## SLC30A4, Probable proton-coupled zinc antiporter SLC30A4 in Homo sapiens [O14863]

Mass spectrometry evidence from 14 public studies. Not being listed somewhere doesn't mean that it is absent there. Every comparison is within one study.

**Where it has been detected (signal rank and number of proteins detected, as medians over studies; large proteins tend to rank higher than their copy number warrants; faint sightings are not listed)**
LNCaP cells | no. 3300 of 7700 (2 studies, 3100 to 3500)
sperm | no. 2700 of 5000 (1 study)
VCaP cells | no. 4100 of 7100 (1 study)

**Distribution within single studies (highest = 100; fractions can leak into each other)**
BT-549 cells 100, HCC1187 cells 76, SK-BR-3 cells 55, HCC1937 cells 49, down to HCC70 cells 18
MDA-MB-157 cells 100, HCC1419 cells 88, T47D cells 88, HCC38 cells 64, down to CAL-51 cells 16
COG-LL-394h cells 100, A3 cells 83, RPMI-8402 cells 77, PF-382 cells 73, down to ALL-SIL cells 3

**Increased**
human IMR90 lung fibroblasts; replicative senescence vs proliferative: 1.7-fold (n=4)
human induced pluripotent stem cells differentiated into keratinocytes in culture; day 17 of differentiation vs day 0: quantified only in Day 17 (n=5)
human LNCaP cells grown in charcoal-stripped serum medium; 10 nM R1881 vs ethanol vehicle: 2-fold (n=3)
early-stage non-small cell lung cancer tumours; squamous cell carcinoma vs adenocarcinoma: 1.3-fold (n=32)
human PaTu-8902 pancreatic cancer cells; 500 nM brequinar (7 days) vs DMSO: 2.3-fold (n=3)
human PaTu-8902 pancreatic cancer cells; 5 uM brequinar (7 days) vs DMSO: 1.8-fold (n=3)
in vitro differentiated human SGBS adipocytes; 10 µM TBBPA vs DMSO (8 days): 3.5-fold (n=4)
human SU-DHL-6 diffuse large B cell lymphoma cells; DOT1L inhibitor plus EZH2 inhibitor vs DMSO: 1.9-fold (n=4)

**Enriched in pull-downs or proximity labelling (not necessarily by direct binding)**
RIME pull-downs from human 42D enzalutamide-resistant prostate cancer cells; ARNTL pull-down vs IgG, enzalutamide-resistant 42D cells: quantified only in ARNTL 42D (n=4)
BirA*-FLAG bait BioID streptavidin pull-downs from human Flp-In T-REx 293 cells; Kir2.1 wild-type BioID vs transmembrane control BioID: quantified only in Kir2.1 WT (n=3)
BirA*-FLAG bait BioID streptavidin pull-downs from human Flp-In T-REx 293 cells; Kir2.1 Δ314-315 mutant BioID vs transmembrane control BioID: quantified only in Kir2.1 mutant (n=3)